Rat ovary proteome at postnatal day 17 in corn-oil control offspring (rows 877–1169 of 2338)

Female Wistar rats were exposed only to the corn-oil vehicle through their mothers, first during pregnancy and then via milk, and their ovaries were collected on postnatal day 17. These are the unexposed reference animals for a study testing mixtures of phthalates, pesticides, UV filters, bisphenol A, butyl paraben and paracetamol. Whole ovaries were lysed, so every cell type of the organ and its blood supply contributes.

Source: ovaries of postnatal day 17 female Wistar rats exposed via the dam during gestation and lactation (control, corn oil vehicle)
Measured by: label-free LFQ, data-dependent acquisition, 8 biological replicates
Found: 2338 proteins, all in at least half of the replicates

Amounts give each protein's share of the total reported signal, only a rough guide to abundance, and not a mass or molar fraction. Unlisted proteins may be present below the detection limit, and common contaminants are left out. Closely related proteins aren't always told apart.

Glia maturation factor beta (Gmfb): 130 ppm; Succinate--CoA ligase [ADP/GDP-forming] subunit alpha, mitochondrial (Suclg1): 130 ppm; 26S proteasome non-ATPase regulatory subunit 12 (Psmd12): 130 ppm; Nidogen-2 (Nid2): 130 ppm; RuvB-like helicase (Ruvbl2): 130 ppm; Core histone macro-H2A (H2afy2): 130 ppm; RRM domain-containing protein (AABR07048397.1): 130 ppm; Small ribosomal subunit protein eS21 (Rps21): 130 ppm; Glycine amidinotransferase, mitochondrial (Gatm): 130 ppm; Cytochrome b-c1 complex subunit Rieske, mitochondrial (Uqcrfs1): 130 ppm; Pyruvate dehydrogenase E1 component subunit alpha, somatic form, mitochondrial (Pdha1): 130 ppm; m7GpppX diphosphatase (Dcps): 130 ppm; NSFL1 cofactor p47 (Nsfl1c): 130 ppm; Ceruloplasmin (Cp): 130 ppm; ATP binding cassette subfamily E member 1 (Abce1): 130 ppm; Protein transport protein SEC23 (Sec23b): 130 ppm; Cellular repressor of E1A-stimulated genes 1 (Creg1): 130 ppm; ATPase family AAA domain-containing protein 3A (Atad3a): 130 ppm; Cystatin-B (Cstb): 130 ppm; Ras GTPase-activating protein-binding protein 2 (G3bp2): 130 ppm; Catenin alpha-1 (Ctnna1): 120 ppm; Fatty acid-binding protein 5 (Fabp5): 120 ppm; E3 SUMO-protein ligase RanBP2 (Ranbp2): 120 ppm; MICOS complex subunit Mic10 (Micos10): 120 ppm; Pirin (Pir): 120 ppm; Coronin-1B (Coro1b): 120 ppm; Superkiller complex protein 8 (Skic8): 120 ppm.
Cysteine and glycine-rich protein 1 (Csrp1): 120 ppm; Histone H1.0 (H1-0): 120 ppm; Dual specificity mitogen-activated protein kinase kinase 1 (Map2k1): 120 ppm; Splicing factor 3B subunit 5 (Sf3b5): 120 ppm; DNA (cytosine-5)-methyltransferase 3A (Dnmt3a): 120 ppm; COP9 signalosome complex subunit 1 (Gps1): 120 ppm; Leucine rich repeat containing 47 (Lrrc47): 120 ppm; Methionine--tRNA ligase, cytoplasmic (Mars1): 120 ppm; 3-ketoacyl-CoA thiolase B, peroxisomal (Acaa1b/Acaa1a): 120 ppm; Aldehyde dehydrogenase family 16 member A1 (Aldh16a1): 120 ppm; Collagen type VI alpha 6 chain (Col6a6): 120 ppm; Basigin (Bsg): 120 ppm; EWS RNA-binding protein 1 (Ewsr1): 120 ppm; Trifunctional purine biosynthetic protein adenosine-3 (Gart): 120 ppm; Tumor protein D54 (Tpd52l2): 120 ppm; Glycylpeptide N-tetradecanoyltransferase 1 (Nmt1): 120 ppm; Ribonucleoprotein PTB-binding 1 (Raver1): 120 ppm; Tryptophan--tRNA ligase, cytoplasmic (Wars1): 120 ppm; Acyl-protein thioesterase 2 (Lypla2): 120 ppm; Exosome RNA helicase MTR4 (Mtrex): 120 ppm; Tubulin beta-3 chain (Tubb3): 120 ppm; Copper transport protein ATOX1 (Atox1): 120 ppm; Zona pellucida sperm-binding protein 4 (Zp4): 120 ppm; Transportin-1 (Tnpo1): 120 ppm; Multifunctional procollagen lysine hydroxylase and glycosyltransferase LH3 (Plod3): 120 ppm; Magnesium-dependent phosphatase 1 (Mdp1): 120 ppm; Naca protein (Naca): 120 ppm.
Dihydrofolate reductase (Dhfr): 120 ppm; Calpain-2 catalytic subunit (Capn2): 120 ppm; Adenylosuccinate lyase (Adsl): 120 ppm; Alpha-1,3/1,6-mannosyltransferase ALG2 (Alg2): 120 ppm; Lipoma-preferred partner homolog (Lpp): 120 ppm; Phosphoenolpyruvate carboxykinase [GTP], mitochondrial (Pck2): 110 ppm; Cytochrome b-c1 complex subunit 7 (LOC685596): 110 ppm; Interleukin enhancer-binding factor 3 (Ilf3): 110 ppm; Reactive oxygen species modulator 1 (Romo1): 110 ppm; Mitochondrial fission 1 protein (Fis1): 110 ppm; Prothrombin (F2): 110 ppm; Galectin-3 (Lgals3): 110 ppm; Histone deacetylase (Hdac2): 110 ppm; Threonine--tRNA ligase 1, cytoplasmic (Tars1): 110 ppm; Fam49b protein (Cyrib): 110 ppm; F-actin-capping protein subunit alpha-2 (Capza2): 110 ppm; Echinoderm microtubule-associated protein-like 2 (Eml2): 110 ppm; Methylthioribose-1-phosphate isomerase (Mri1): 110 ppm; Interferon-inducible double-stranded RNA-dependent protein kinase activator A (Prkra): 110 ppm; Succinyl-CoA:3-ketoacid coenzyme A transferase 1, mitochondrial (Oxct1): 110 ppm; Protein PRRC1 (Prrc1): 110 ppm; Translocon-associated protein subunit alpha (Ssr1): 110 ppm; Heterogeneous nuclear ribonucleoprotein H2 (Hnrnph2): 110 ppm; Hsc70-interacting protein (St13): 110 ppm; Isoleucine--tRNA ligase, cytoplasmic (Iars1): 110 ppm; Pyruvate carboxylase, mitochondrial (Pc): 110 ppm; Ubiquitin conjugating enzyme E2 V1 (Ube2v1): 110 ppm.
Ezrin (Ezr): 110 ppm; NADH dehydrogenase [ubiquinone] 1 alpha subcomplex subunit 11 (Ndufa11): 110 ppm; Actin-related protein 2/3 complex subunit 3 (Arpc3): 110 ppm; Hydroxysteroid dehydrogenase-like protein 2 (Hsdl2): 110 ppm; RNA-binding protein FXR1 (Fxr1): 110 ppm; Microtubule-associated protein 4 (Map4): 110 ppm; Dynactin subunit 2 (Dctn2): 110 ppm; Eukaryotic translation initiation factor 2 subunit 1 (Eif2s1): 110 ppm; Splicing factor 3A subunit 2 (Sf3a2): 110 ppm; Large proline-rich protein BAG6 (Bag6): 110 ppm; Low molecular weight phosphotyrosine protein phosphatase (Acp1): 110 ppm; Complement C4 (C4): 110 ppm; 3'(2'),5'-bisphosphate nucleotidase 1 (Bpnt1): 110 ppm; Large ribosomal subunit protein eL43 (Rpl37a): 110 ppm; Xaa-Pro dipeptidase (Pepd): 110 ppm; N-acetyltaurine hydrolase (Pter): 110 ppm; Polyadenylate-binding protein 2 (Pabpn1): 110 ppm; Phosphoglucomutase 2 (Pgm2): 100 ppm; Calcyclin-binding protein (Cacybp): 100 ppm; Glutathione S-transferase theta-1 (Gstt1): 100 ppm; 7-methylguanosine phosphate-specific 5'-nucleotidase (Nt5c3b): 100 ppm; NADH dehydrogenase [ubiquinone] iron-sulfur protein 2, mitochondrial (Ndufs2): 100 ppm; Glutaryl-CoA dehydrogenase, mitochondrial (Gcdh): 100 ppm; Protein dpy-30 homolog (Dpy30): 100 ppm; Saccharopine dehydrogenase-like oxidoreductase (Sccpdh): 100 ppm; Small nuclear ribonucleoprotein Sm D2 (Snrpd2): 100 ppm; Protein phosphatase 3 catalytic subunit alpha (Ppp3ca/Ppp3cb): 100 ppm.
Laminin subunit alpha-4 (Lama4): 100 ppm; Afamin (Afm): 100 ppm; Cytochrome b5 (Cyb5a): 100 ppm; Glutamine--fructose-6-phosphate aminotransferase [isomerizing] 1 (Gfpt1): 100 ppm; DNA-directed RNA polymerase (Polr2a): 100 ppm; Palmitoyl-protein thioesterase 1 (Ppt1): 100 ppm; Transmembrane emp24 domain-containing protein 9 (Tmed9): 100 ppm; Sec1 family domain-containing protein 1 (Scfd1): 100 ppm; COP9 signalosome complex subunit 4 (Cops4): 100 ppm; Protein AMBP (Ambp): 100 ppm; Cyclin-dependent kinase 1 (Cdk1): 100 ppm; NADH dehydrogenase [ubiquinone] 1 alpha subcomplex subunit 8 (Ndufa8): 100 ppm; ATP-dependent RNA helicase DDX42 (Ddx42): 100 ppm; Hepatoma-derived growth factor-related protein 3 (Hdgfl3): 100 ppm; vesicle-fusing ATPase (Vps4b): 100 ppm; Ubap2l: 100 ppm; Nodal modulator 1 (Nomo1): 100 ppm; Smarcc1: 100 ppm; Elongin-B (Elob): 99 ppm; Small nuclear ribonucleoprotein G (Snrpg): 99 ppm; eIF5-mimic protein 2 (Bzw1): 99 ppm; Catenin beta-1 (Ctnnb1): 99 ppm; Pyridoxal kinase (Pdxk): 98 ppm; Ctsa: 98 ppm; Cytoskeleton-associated protein 4 (Ckap4): 98 ppm; NADH dehydrogenase [ubiquinone] 1 beta subcomplex subunit 8, mitochondrial (Ndufb8): 98 ppm; Myosin light chain kinase, smooth muscle (Mylk): 98 ppm.
Platelet-activating factor acetylhydrolase IB subunit alpha (Pafah1b1): 98 ppm; Pyruvate dehydrogenase E1 component subunit beta, mitochondrial (Pdhb): 98 ppm; Alpha-parvin (Parva): 98 ppm; Dynamin-2 (Dnm2): 98 ppm; 5'-3' exoribonuclease (Xrn2): 97 ppm; Protein RRP5 homolog (Pdcd11): 97 ppm; Thioredoxin domain-containing protein 17 (Txndc17): 97 ppm; M0R849: 96 ppm; COP9 signalosome complex subunit 2 (Cops2): 96 ppm; Annexin A4 (Anxa4): 96 ppm; Galactose mutarotase (Galm): 96 ppm; Succinyl-CoA ligase subunit beta (Suclg2): 95 ppm; Methionine adenosyltransferase 2 subunit beta (Mat2b): 95 ppm; Eef1e1: 95 ppm; Leukotriene A-4 hydrolase (Lta4h): 94 ppm; KH domain-containing RNA-binding protein QKI (Qki): 94 ppm; Multiple inositol polyphosphate phosphatase 1 (Minpp1): 94 ppm; RNA-binding protein 14 (Rbm14): 94 ppm; Heat shock protein beta-1 (Hspb1): 94 ppm; EH domain-containing protein 1 (Ehd1): 94 ppm; Eukaryotic translation initiation factor 4B (Eif4b): 94 ppm; Galactose-1-phosphate uridylyltransferase (Galt): 93 ppm; Enthoprotin (Clint1): 93 ppm; Cartilage associated protein (Crtap): 93 ppm; Sterol carrier protein 2 (Scp2): 93 ppm; CUGBP Elav-like family member 2 (Celf2): 93 ppm; Annexin A3 (Anxa3): 93 ppm.
26S proteasome non-ATPase regulatory subunit 6 (Psmd6): 92 ppm; Importin subunit alpha (Kpna4): 92 ppm; Carnitine O-palmitoyltransferase 1, liver isoform (Cpt1a): 92 ppm; Protein NDRG1 (Ndrg1): 92 ppm; NLR family, pyrin domain containing 14 (Nlrp14): 91 ppm; Family with sequence similarity 98, member B (Fam98b): 91 ppm; Golgi reassembly-stacking protein 2 (Gorasp2): 91 ppm; Serine/threonine-protein phosphatase PP1-alpha catalytic subunit (Ppp1ca): 91 ppm; Oxaloacetate tautomerase Fahd2a, mitochondrial (Fahd2a): 90 ppm; 5'-nucleotidase domain-containing protein 2 (Nt5dc2): 90 ppm; Arfaptin-1 (Arfip1): 90 ppm; WD40 repeat-containing protein SMU1 (Smu1): 90 ppm; Cullin-4B (Cul4b): 90 ppm; Phenylalanine--tRNA ligase beta subunit (Farsb): 90 ppm; Protein arginine N-methyltransferase 5 (Prmt5): 90 ppm; Eukaryotic initiation factor 4A-II (Eif4a2): 90 ppm; Laminin subunit beta-1 (Lamb1): 90 ppm; Transcriptional activator protein Pur-alpha (Pura): 90 ppm; Alpha-mannosidase (Man2b1): 90 ppm; Eukaryotic translation initiation factor 3 subunit J (Eif3j): 90 ppm; N-acetylgalactosamine-6-sulfatase (Galns): 89 ppm; Serine/threonine-protein kinase OSR1 (Oxsr1): 89 ppm; Small nuclear ribonucleoprotein polypeptide A' (Snrpa1): 89 ppm; V-type proton ATPase subunit B, brain isoform (Atp6v1b2): 89 ppm; Large ribosomal subunit protein eL19 (Rpl19): 89 ppm; Serine protease inhibitor A3K (Serpina3k): 88 ppm; ATP-dependent 6-phosphofructokinase, muscle type (Pfkm): 88 ppm.
Small nuclear ribonucleoprotein F (Snrpf): 88 ppm; Aspn: 88 ppm; Mitogen-activated protein kinase 1 (Mapk1): 88 ppm; SWI/SNF related, matrix associated, actin dependent regulator of chromatin, subfamily c, member 2 (Smarcc2): 87 ppm; Protein mago nashi homolog (Magoh): 87 ppm; Serine/threonine-protein kinase PAK 2 (Pak2): 87 ppm; Alpha-2-macroglobulin receptor-associated protein (Lrpap1): 87 ppm; COP9 signalosome complex subunit 8 (Cops8): 86 ppm; Erlin-2 (Erlin2): 86 ppm; Large ribosomal subunit protein eL33 (Rpl35a): 86 ppm; Adenylate kinase isoenzyme 1 (Ak1): 86 ppm; Aqr: 86 ppm; Peroxisomal acyl-coenzyme A oxidase 1 (Acox1): 85 ppm; Replication protein A subunit (Rpa1): 85 ppm; Very long-chain specific acyl-CoA dehydrogenase, mitochondrial (Acadvl): 85 ppm; Vesicle-trafficking protein SEC22b (Sec22b): 85 ppm; Alpha-mannosidase 2 (Man2a1): 84 ppm; U1 small nuclear ribonucleoprotein A (Snrpa): 84 ppm; RCG33981, isoform CRA_a (Serpinf2): 84 ppm; LanC-like protein 2 (Lancl2): 84 ppm; Ubiquitin-conjugating enzyme E2K (Ube2k): 84 ppm; MICOS complex subunit (Apool): 84 ppm; Isocitrate dehydrogenase [NAD] subunit alpha, mitochondrial (Idh3a): 83 ppm; Mitochondrial-processing peptidase subunit alpha (Pmpca): 83 ppm; Elongator complex protein 2 (Elp2): 83 ppm; inorganic diphosphatase (Ppa2): 83 ppm; Prolyl 4-hydroxylase subunit alpha-1 (P4ha1): 83 ppm.
Mitochondrial dicarboxylate carrier (Slc25a10): 82 ppm; tRNA N6-adenosine threonylcarbamoyltransferase (Osgep): 82 ppm; Astrocytic phosphoprotein PEA-15 (Pea15): 82 ppm; Transmembrane emp24 domain-containing protein 10 (Tmed10): 82 ppm; Metastasis-associated gene family, member 2 (Mta2): 82 ppm; Programmed cell death 6-interacting protein (Pdcd6ip): 82 ppm; Aminopeptidase-like 1 (Npepl1): 81 ppm; Calcium-regulated heat stable protein 1 (Carhsp1): 81 ppm; Complex I assembly factor ACAD9, mitochondrial (Acad9): 80 ppm; Nuclear pore complex protein Nup93 (Nup93): 80 ppm; Electrogenic aspartate/glutamate antiporter SLC25A12, mitochondrial (Slc25a12): 80 ppm; G-rich sequence factor 1 (Grsf1): 80 ppm; Trafficking protein particle complex subunit 8 (Trappc8): 80 ppm; Proteasome assembly chaperone 1 (Psmg1): 80 ppm; Estradiol 17-beta-dehydrogenase 1 (Hsd17b1): 80 ppm; DnaJ homolog subfamily C member 3 (Dnajc3): 80 ppm; Aspartyl/asparaginyl beta-hydroxylase (Asph): 80 ppm; Sorting nexin-2 (Snx2): 79 ppm; Kpna6: 79 ppm; Monofunctional C1-tetrahydrofolate synthase, mitochondrial (Mthfd1l): 79 ppm; Endoplasmic reticulum aminopeptidase 1 (Erap1): 79 ppm; 26S proteasome non-ATPase regulatory subunit 5 (Psmd5): 79 ppm; Cytochrome c oxidase subunit 5B, mitochondrial (Cox5b): 79 ppm; Procollagen C-endopeptidase enhancer 1 (Pcolce): 78 ppm; ADP-ribosylation factor-like protein 3 (Arl3): 78 ppm; Protein sel-1 homolog 1 (Sel1l): 78 ppm; NADH dehydrogenase [ubiquinone] 1 subunit C2 (Ndufc2): 78 ppm.
Heat shock protein family A (Hsp70) member 12B (Hspa12b): 77 ppm; Nucleobindin-1 (Nucb1): 77 ppm; Serum paraoxonase/arylesterase 2 (Pon2): 77 ppm; Microtubule-associated protein RP/EB family member 2 (Mapre2): 77 ppm; LRP chaperone MESD (Mesd): 76 ppm; Small ribosomal subunit protein eS28 (Rps28): 76 ppm; Major vault protein (Mvp): 76 ppm; Thioredoxin domain-containing protein 12 (Txndc12): 76 ppm; Signal recognition particle subunit SRP54 (Srp54): 76 ppm; Smarca5: 76 ppm; Peptidyl-prolyl cis-trans isomerase (Pin1): 75 ppm; Heterogeneous nuclear ribonucleoprotein U-like 2 (Hnrnpul2): 75 ppm; Serine/threonine-protein phosphatase 6 catalytic subunit (Ppp6c): 75 ppm; Cytoplasmic dynein 1 light intermediate chain 1 (Dync1li1): 75 ppm; 2-oxo-4-hydroxy-4-carboxy-5-ureidoimidazoline decarboxylase (Urad): 74 ppm; Nuclear factor 1 (Nfic): 74 ppm; Quinone oxidoreductase (Cryz): 74 ppm; DNA-directed RNA polymerase (Polr2b): 74 ppm; Nucleolar RNA helicase 2 (Ddx21): 74 ppm; SEC24 homolog B, COPII coat complex component (Sec24b): 74 ppm; Dual specificity mitogen-activated protein kinase kinase 4 (Map2k4): 73 ppm; ATP-dependent RNA helicase (Ddx18): 73 ppm; AP-1 complex subunit beta-1 (Ap1b1): 73 ppm; Kdm1a: 73 ppm; Glutamyl aminopeptidase (Enpep): 73 ppm; ATPase Get3 (Get3): 73 ppm; Dehydrogenase/reductase SDR family member 1 (Dhrs1): 72 ppm.
Glutathione S-transferase LANCL1 (Lancl1): 72 ppm; ADP-ribosylation factor 5 (Arf5): 72 ppm; Calnexin (Canx): 72 ppm; Cell division cycle 5-like protein (Cdc5l): 72 ppm; Methylosome subunit pICln (Clns1a): 72 ppm; Myosin-9 (Myh9): 72 ppm; Translocon-associated protein subunit delta (Ssr4): 72 ppm; Heterogeneous nuclear ribonucleoprotein H3 (Hnrnph3): 71 ppm; Large ribosomal subunit protein eL34 (Rpl34): 71 ppm; Histone deacetylase complex subunit SAP18 (Sap18): 71 ppm; Elongator complex protein 1 (Elp1): 71 ppm; NADH dehydrogenase [ubiquinone] 1 beta subcomplex subunit 10 (Ndufb10): 71 ppm; Adaptor protein, phosphotyrosine interacting with PH domain and leucine zipper 1 (Appl1): 71 ppm; Glia-derived nexin (Serpine2): 71 ppm; Stomatin-like protein 2, mitochondrial (Stoml2): 71 ppm; NADH dehydrogenase [ubiquinone] 1 alpha subcomplex subunit 13 (Ndufa13): 71 ppm; Adapter molecule crk (Crk): 71 ppm; Taf15: 71 ppm; UDP-glucose 6-dehydrogenase (Ugdh): 70 ppm; Proteasome subunit beta type-9 (Psmb9): 70 ppm; NEDD8-activating enzyme E1 catalytic subunit (Uba3): 70 ppm; Adipocyte plasma membrane-associated protein (Apmap): 70 ppm; Glutathione peroxidase 1 (Gpx1): 70 ppm.